**Succinate dehydrogenase flavoprotein subunit/fumarate reductase (sdhA), Nitrososphaera viennensis [A0A060HMQ1]**

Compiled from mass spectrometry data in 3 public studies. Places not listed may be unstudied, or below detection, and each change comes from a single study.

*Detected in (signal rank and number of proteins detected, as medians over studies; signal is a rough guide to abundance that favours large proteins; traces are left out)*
cultured cells [#370 of 1100 (2 studies, 350 to 390)]

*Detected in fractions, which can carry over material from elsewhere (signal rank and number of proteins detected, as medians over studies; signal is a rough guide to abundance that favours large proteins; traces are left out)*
cultured cells, membranes [#38 of 530 (1 study)]

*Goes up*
0.1 mM vs 2 mM inorganic carbon, with catalase — Nitrososphaera viennensis strain EN76 cultures — 1.9× (n=9)
0 mM vs 0.25 mM inorganic carbon, with pyruvate — Nitrososphaera viennensis strain EN76 cultures — 1.6× (n=5)
0.1 mM vs 0.25 mM inorganic carbon, with pyruvate — Nitrososphaera viennensis strain EN76 cultures — 1.8× (n=5)